Title: Salmo salar pbp Phosphatidylethanolamine binding protein

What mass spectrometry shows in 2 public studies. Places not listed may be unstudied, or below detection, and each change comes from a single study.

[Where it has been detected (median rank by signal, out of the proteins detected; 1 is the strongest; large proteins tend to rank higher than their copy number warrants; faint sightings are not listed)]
- medulla oblongata: rank 360 of 9100 (1 study)
- optic tectum: rank 430 of 9400 (1 study)
- foodcrust: rank 72 of 190 (1 study)
- telencephalon: rank 570 of 9700 (1 study)
- cerebellum: rank 770 of 9300 (1 study)
- pituitary gland: rank 1700 of 9400 (1 study)